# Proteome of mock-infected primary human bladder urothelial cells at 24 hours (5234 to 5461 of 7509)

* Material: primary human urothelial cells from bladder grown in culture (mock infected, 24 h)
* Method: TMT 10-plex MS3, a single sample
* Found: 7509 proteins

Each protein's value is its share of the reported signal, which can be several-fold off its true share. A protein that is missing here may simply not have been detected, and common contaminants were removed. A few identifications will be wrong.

5234. Type II inositol 1,4,5-trisphosphate 5-phosphatase (INPP5B) | 35 ppm
5235. CLK4-associating serine/arginine rich protein (CLASRP) | 35 ppm
5236. Phosphatidylserine decarboxylase proenzyme, mitochondrial (PISD) | 35 ppm
5237. Microtubule-associated protein 9 (MAP9) | 35 ppm
5238. Proline-rich protein 12 (PRR12) | 35 ppm
5239. Spindle assembly abnormal protein 6 homolog (SASS6) | 35 ppm
5240. Protein Wnt-7a (WNT7A) | 35 ppm
5241. Peptide chain release factor 1-like, mitochondrial (MTRF1L) | 35 ppm
5242. Tuberin (TSC2) | 35 ppm
5243. Condensin-2 complex subunit G2 (NCAPG2) | 35 ppm
5244. Coordinator of PRMT5 and differentiation stimulator (COPRS) | 35 ppm
5245. Zinc finger protein 280C (ZNF280C) | 35 ppm
5246. O-phosphoseryl-tRNA(Sec) selenium transferase (SEPSECS) | 35 ppm
5247. Caspase recruitment domain-containing protein 6 (CARD6) | 35 ppm
5248. Thioredoxin-like protein 4A (TXNL4A) | 35 ppm
5249. Inositol-3-phosphate synthase 1 (ISYNA1) | 35 ppm
5250. DnaJ homolog subfamily C member 5 (DNAJC5) | 35 ppm
5251. Zinc transporter ZIP6 (SLC39A6) | 34 ppm
5252. Ras-related protein Rab-25 (RAB25) | 34 ppm
5253. Centrosome-associated protein ALMS1 (ALMS1) | 34 ppm
5254. ADP-ribosylation factor-binding protein GGA2 (GGA2) | 34 ppm
5255. TSC22 domain family protein 2 (TSC22D2) | 34 ppm
5256. Iron-sulfur cluster assembly enzyme ISCU (ISCU) | 34 ppm
5257. Putative peptidyl-tRNA hydrolase PTRHD1 (PTRHD1) | 34 ppm
5258. ETS-related transcription factor Elf-3 (ELF3) | 34 ppm
5259. Trichoplein keratin filament-binding protein (TCHP) | 34 ppm
5260. Glutamate receptor-interacting protein 1 (GRIP1) | 34 ppm
5261. Tumor necrosis factor receptor type 1-associated DEATH domain protein (TRADD) | 34 ppm
5262. G protein-regulated inducer of neurite outgrowth 1 (GPRIN1) | 34 ppm
5263. Checkpoint protein HUS1 (HUS1) | 34 ppm
5264. GPI-N-acetylgalactosamine transferase PGAP4 (PGAP4) | 34 ppm
5265. Mitochondrial import inner membrane translocase subunit Tim21 (TIMM21) | 34 ppm
5266. N(4)-(beta-N-acetylglucosaminyl)-L-asparaginase (AGA) | 34 ppm
5267. Protein TMED8 (TMED8) | 34 ppm
5268. E3 ubiquitin-protein ligase RNF169 (RNF169) | 34 ppm
5269. Zinc finger protein 512 (ZNF512) | 34 ppm
5270. WW domain-binding protein 2 (WBP2) | 34 ppm
5271. Sulfate transporter (SLC26A2) | 34 ppm
5272. PR domain zinc finger protein 2 (PRDM2) | 34 ppm
5273. Cullin-7 (CUL7) | 34 ppm
5274. Thyroid transcription factor 1-associated protein 26 (CCDC59) | 34 ppm
5275. Mitochondrial thiamine pyrophosphate carrier (SLC25A19) | 34 ppm
5276. F-box/LRR-repeat protein 4 (FBXL4) | 34 ppm
5277. Pre-mRNA-splicing factor 38A (PRPF38A) | 34 ppm
5278. Heat shock factor protein 1 (HSF1) | 34 ppm
5279. Ribosome biogenesis protein NOP53 (NOP53) | 34 ppm
5280. Selenocysteine lyase (SCLY) | 34 ppm
5281. Ras-related protein Rab-2A (RAB2A) | 34 ppm
5282. Transducin-like enhancer protein 1 (TLE1) | 34 ppm
5283. Tripartite motif-containing protein 3 (TRIM3) | 34 ppm
5284. Coiled-coil domain-containing protein 137 (CCDC137) | 34 ppm
5285. Tissue alpha-L-fucosidase (FUCA1) | 34 ppm
5286. Sterol regulatory element-binding protein cleavage-activating protein (SCAP) | 34 ppm
5287. Endoplasmic reticulum-Golgi intermediate compartment protein 2 (ERGIC2) | 34 ppm
5288. Zinc finger SWIM domain-containing protein 8 (ZSWIM8) | 34 ppm
5289. Non-receptor tyrosine-protein kinase TYK2 (TYK2) | 34 ppm
5290. Guanine nucleotide-exchange factor SEC12 (PREB) | 34 ppm
5291. Inositol polyphosphate 5-phosphatase K (INPP5K) | 34 ppm
5292. Beclin 1-associated autophagy-related key regulator (ATG14) | 34 ppm
5293. UPF0538 protein C2orf76 (C2orf76) | 34 ppm
5294. Short-chain dehydrogenase/reductase 3 (DHRS3) | 34 ppm
5295. Protein FAM210A (FAM210A) | 34 ppm
5296. Prickle-like protein 3 (PRICKLE3) | 34 ppm
5297. Transcription initiation factor TFIID subunit 4 (TAF4) | 34 ppm
5298. 4-galactosyl-N-acetylglucosaminide 3-alpha-L-fucosyltransferase FUT5 (FUT5) | 34 ppm
5299. Pyrroline-5-carboxylate reductase 3 (PYCR3) | 34 ppm
5300. Receptor-type tyrosine-protein phosphatase (PTPRA) | 34 ppm
5301. Cyclic AMP-dependent transcription factor ATF-2 (ATF2) | 34 ppm
5302. Nuclease EXOG, mitochondrial (EXOG) | 34 ppm
5303. Transmembrane protein 70, mitochondrial (TMEM70) | 34 ppm
5304. Fos-related antigen 2 (FOSL2) | 34 ppm
5305. Heat shock protein beta-8 (HSPB8) | 34 ppm
5306. Protein-tyrosine sulfotransferase 1 (TPST1) | 34 ppm
5307. Lysine-specific demethylase 2B (KDM2B) | 33 ppm
5308. Zinc finger transcription factor Trps1 (TRPS1) | 33 ppm
5309. GATA zinc finger domain-containing protein 1 (GATAD1) | 33 ppm
5310. Mitogen-activated protein kinase kinase kinase 21 (MAP3K21) | 33 ppm
5311. Bridge-like lipid transfer protein family member 3B (BLTP3B) | 33 ppm
5312. Forkhead box protein P4 (FOXP4) | 33 ppm
5313. Iron-sulfur cluster assembly 1 homolog, mitochondrial (ISCA1) | 33 ppm
5314. SH3KBP1-binding protein 1 (SHKBP1) | 33 ppm
5315. Trafficking protein particle complex subunit 4 (TRAPPC4) | 33 ppm
5316. Galactose-1-phosphate uridylyltransferase (GALT) | 33 ppm
5317. Polyunsaturated fatty acid lipoxygenase ALOX15B (ALOX15B) | 33 ppm
5318. Saccharopine dehydrogenase-like oxidoreductase (SCCPDH) | 33 ppm
5319. C-Maf-inducing protein (CMIP) | 33 ppm
5320. Centrosomal protein of 104 kDa (CEP104) | 33 ppm
5321. Uncharacterized protein C19orf47 (C19orf47) | 33 ppm
5322. Adhesion G-protein coupled receptor G6 (ADGRG6) | 33 ppm
5323. U6 snRNA-associated Sm-like protein LSm5 (LSM5) | 33 ppm
5324. GPALPP motifs-containing protein 1 (GPALPP1) | 33 ppm
5325. Pre-B-cell leukemia transcription factor 2 (PBX2) | 33 ppm
5326. Transmembrane 7 superfamily member 3 (TM7SF3) | 33 ppm
5327. D-2-hydroxyglutarate dehydrogenase, mitochondrial (D2HGDH) | 33 ppm
5328. Queuine tRNA-ribosyltransferase accessory subunit 2 (QTRT2) | 33 ppm
5329. 1-phosphatidylinositol 4,5-bisphosphate phosphodiesterase delta-3 (PLCD3) | 33 ppm
5330. EKC/KEOPS complex subunit GON7 (GON7) | 33 ppm
5331. Transcription factor JunD (JUND) | 33 ppm
5332. Equilibrative nucleoside transporter 1 (SLC29A1) | 33 ppm
5333. Protein MTSS 2 (MTSS2) | 33 ppm
5334. Spindle and kinetochore-associated protein 2 (SKA2) | 33 ppm
5335. AP-2 complex subunit sigma (AP2S1) | 33 ppm
5336. SPRY domain-containing protein 4 (SPRYD4) | 33 ppm
5337. 1-phosphatidylinositol 3-phosphate 5-kinase (PIKFYVE) | 33 ppm
5338. Sterile alpha motif domain-containing protein 1 (SAMD1) | 33 ppm
5339. ADP-ribose glycohydrolase OARD1 (OARD1) | 33 ppm
5340. Protein DENND6A (DENND6A) | 33 ppm
5341. Serine/threonine-protein kinase 33 (STK33) | 33 ppm
5342. Collagen alpha-2(VI) chain (COL6A2) | 33 ppm
5343. Dual specificity mitogen-activated protein kinase kinase 5 (MAP2K5) | 33 ppm
5344. Mothers against decapentaplegic homolog 9 (SMAD9) | 33 ppm
5345. Serine/threonine-protein kinase D1 (PRKD1) | 33 ppm
5346. E3 ubiquitin-protein ligase RNF135 (RNF135) | 33 ppm
5347. Transcription factor CP2-like protein 1 (TFCP2L1) | 33 ppm
5348. Ankyrin repeat and SOCS box protein 1 (ASB1) | 33 ppm
5349. RUS family member 1 (RUSF1) | 33 ppm
5350. Glycerophosphocholine phosphodiesterase GPCPD1 (GPCPD1) | 33 ppm
5351. Nonsense-mediated mRNA decay factor SMG7 (SMG7) | 33 ppm
5352. Mitogen-activated protein kinase 9 (MAPK9) | 33 ppm
5353. BolA-like protein 2 (BOLA2) | 33 ppm
5354. Protein YIPF5 (YIPF5) | 33 ppm
5355. Fibrillin-2 (FBN2) | 33 ppm
5356. DNA polymerase epsilon subunit 2 (POLE2) | 33 ppm
5357. DDB1- and CUL4-associated factor 10 (DCAF10) | 33 ppm
5358. Zinc finger protein 706 (ZNF706) | 33 ppm
5359. Glycerol-3-phosphate dehydrogenase 1-like protein (GPD1L) | 33 ppm
5360. Autophagy protein 5 (ATG5) | 33 ppm
5361. Aladin (AAAS) | 33 ppm
5362. Vesicle-trafficking protein SEC22a (SEC22A) | 33 ppm
5363. Uncharacterized protein C9orf85 (C9orf85) | 32 ppm
5364. Protein KIBRA (WWC1) | 32 ppm
5365. U4/U6.U5 small nuclear ribonucleoprotein 27 kDa protein (SNRNP27) | 32 ppm
5366. Ena/VASP-like protein (EVL) | 32 ppm
5367. tRNA N(3)-cytidine methyltransferase METTL6 (METTL6) | 32 ppm
5368. Eukaryotic translation initiation factor 1A, Y-chromosomal (EIF1AY) | 32 ppm
5369. Interleukin-6 receptor subunit beta (IL6ST) | 32 ppm
5370. G2/mitotic-specific cyclin-B2 (CCNB2) | 32 ppm
5371. Transcription initiation factor TFIID subunit 9 (TAF9) | 32 ppm
5372. Nuclear receptor-binding factor 2 (NRBF2) | 32 ppm
5373. Poly(A) RNA polymerase GLD2 (TENT2) | 32 ppm
5374. TAF5-like RNA polymerase II p300/CBP-associated factor-associated factor 65 kDa subunit 5L (TAF5L) | 32 ppm
5375. Protein kintoun (DNAAF2) | 32 ppm
5376. Myc-associated zinc finger protein (MAZ) | 32 ppm
5377. Exostosin-2 (EXT2) | 32 ppm
5378. PRKR-interacting protein 1 (PRKRIP1) | 32 ppm
5379. 55 kDa erythrocyte membrane protein (MPP1) | 32 ppm
5380. Cyclic AMP-dependent transcription factor ATF-6 alpha (ATF6) | 32 ppm
5381. Osteopetrosis-associated transmembrane protein 1 (OSTM1) | 32 ppm
5382. Succinate dehydrogenase cytochrome b560 subunit, mitochondrial (SDHC) | 32 ppm
5383. NADH dehydrogenase [ubiquinone] 1 alpha subcomplex subunit 2 (NDUFA2) | 32 ppm
5384. Galectin-related protein (LGALSL) | 32 ppm
5385. Phosphomannomutase 1 (PMM1) | 32 ppm
5386. Alpha-1,2-mannosyltransferase ALG9 (ALG9) | 32 ppm
5387. Serine/threonine-protein kinase 38-like (STK38L) | 32 ppm
5388. Beta-glucuronidase (GUSB) | 32 ppm
5389. Heparan sulfate 2-O-sulfotransferase 1 (HS2ST1) | 32 ppm
5390. Protein sprouty homolog 4 (SPRY4) | 32 ppm
5391. 2-oxoadipate dehydrogenase complex component E1 (DHTKD1) | 32 ppm
5392. Gamma-aminobutyric acid receptor-associated protein-like 1 (GABARAPL1) | 32 ppm
5393. Cytochrome P450 2S1 (CYP2S1) | 32 ppm
5394. Leucine-rich repeat and calponin homology domain-containing protein 1 (LRCH1) | 32 ppm
5395. Apolipoprotein L1 (APOL1) | 32 ppm
5396. 3'-5' exoribonuclease 1 (ERI1) | 32 ppm
5397. Cytochrome b5 (CYB5A) | 32 ppm
5398. Cytochrome c oxidase subunit NDUFA4 (NDUFA4) | 32 ppm
5399. Ester hydrolase C11orf54 (C11orf54) | 32 ppm
5400. Inactive tyrosine-protein kinase PEAK1 (PEAK1) | 32 ppm
5401. Upstream-binding protein 1 (UBP1) | 32 ppm
5402. Amyloid beta precursor protein binding family B member 2 (APBB2) | 32 ppm
5403. Kin of IRRE-like protein 1 (KIRREL1) | 32 ppm
5404. Serine/threonine-protein kinase Nek6 (NEK6) | 32 ppm
5405. Sorting nexin-8 (SNX8) | 32 ppm
5406. Zinc finger protein 106 (ZNF106) | 32 ppm
5407. Splicing regulator ARVCF (ARVCF) | 32 ppm
5408. Nuclear receptor-interacting protein 1 (NRIP1) | 32 ppm
5409. Proteasome subunit beta type-10 (PSMB10) | 32 ppm
5410. Cytochrome c oxidase copper chaperone (COX17) | 32 ppm
5411. Guanine nucleotide-binding protein G(o) subunit alpha (GNAO1) | 32 ppm
5412. Armadillo repeat-containing X-linked protein 2 (ARMCX2) | 32 ppm
5413. Ras-related protein Rab-3A (RAB3A) | 32 ppm
5414. 6-phosphofructo-2-kinase/fructose-2,6-bisphosphatase 4 (PFKFB4) | 32 ppm
5415. Nucleus accumbens-associated protein 2 (NACC2) | 32 ppm
5416. Zinc finger matrin-type protein 2 (ZMAT2) | 32 ppm
5417. Rho GTPase-activating protein 11A (ARHGAP11A) | 32 ppm
5418. Netrin-4 (NTN4) | 32 ppm
5419. Diphthine methyl ester synthase (DPH5) | 32 ppm
5420. Transmembrane and coiled-coil domain-containing protein 3 (TMCO3) | 32 ppm
5421. Cytoglobin (CYGB) | 32 ppm
5422. WD repeat-containing protein 35 (WDR35) | 32 ppm
5423. Ras-related GTP-binding protein C (RRAGC) | 32 ppm
5424. Disintegrin and metalloproteinase domain-containing protein 15 (ADAM15) | 32 ppm
5425. Thrombomodulin (THBD) | 32 ppm
5426. Insulin-like growth factor-binding protein 2 (IGFBP2) | 32 ppm
5427. NGFI-A-binding protein 1 (NAB1) | 32 ppm
5428. Obscurin-like protein 1 (OBSL1) | 32 ppm
5429. WD repeat domain phosphoinositide-interacting protein 4 (WDR45) | 31 ppm
5430. UDP-glucuronosyltransferase 1A6 (UGT1A6) | 31 ppm
5431. cAMP-dependent protein kinase type I-beta regulatory subunit (PRKAR1B) | 31 ppm
5432. Threonine synthase-like 1 (THNSL1) | 31 ppm
5433. Protein phosphatase 1 regulatory subunit 14B (PPP1R14B) | 31 ppm
5434. Neuropilin-2 (NRP2) | 31 ppm
5435. GRB2-associated and regulator of MAPK protein 1 (GAREM1) | 31 ppm
5436. RING finger and CHY zinc finger domain-containing protein 1 (RCHY1) | 31 ppm
5437. AKT-interacting protein (AKTIP) | 31 ppm
5438. Phosphatidylinositol N-acetylglucosaminyltransferase subunit A (PIGA) | 31 ppm
5439. 39S ribosomal protein L34, mitochondrial (MRPL34) | 31 ppm
5440. Anthrax toxin receptor 2 (ANTXR2) | 31 ppm
5441. CDGSH iron-sulfur domain-containing protein 3, mitochondrial (CISD3) | 31 ppm
5442. 17-beta-hydroxysteroid dehydrogenase type 2 (HSD17B2) | 31 ppm
5443. Centrosome-associated protein CEP250 (CEP250) | 31 ppm
5444. Enoyl-[acyl-carrier-protein] reductase, mitochondrial (MECR) | 31 ppm
5445. S phase cyclin A-associated protein in the endoplasmic reticulum (SCAPER) | 31 ppm
5446. DENN domain-containing protein 11 (DENND11) | 31 ppm
5447. N6-Methyl-AMP deaminase (MAPDA) | 31 ppm
5448. Serine/threonine-protein phosphatase 2A 56 kDa regulatory subunit gamma isoform (PPP2R5C) | 31 ppm
5449. DnaJ homolog subfamily B member 5 (DNAJB5) | 31 ppm
5450. Attractin (ATRN) | 31 ppm
5451. Gap junction alpha-1 protein (GJA1) | 31 ppm
5452. NADH dehydrogenase [ubiquinone] 1 beta subcomplex subunit 4 (NDUFB4) | 31 ppm
5453. Cell surface glycoprotein MUC18 (MCAM) | 31 ppm
5454. Mediator of RNA polymerase II transcription subunit 6 (MED6) | 31 ppm
5455. Mitochondrial tRNA-specific 2-thiouridylase 1 (TRMU) | 31 ppm
5456. Centrosomal protein of 152 kDa (CEP152) | 31 ppm
5457. Serine/threonine-protein phosphatase 6 regulatory ankyrin repeat subunit C (ANKRD52) | 31 ppm
5458. Centrosomal protein of 164 kDa (CEP164) | 31 ppm
5459. Procathepsin L (CTSL) | 31 ppm
5460. tRNA (34-2'-O)-methyltransferase regulator WDR6 (WDR6) | 31 ppm
5461. Furin (FURIN) | 31 ppm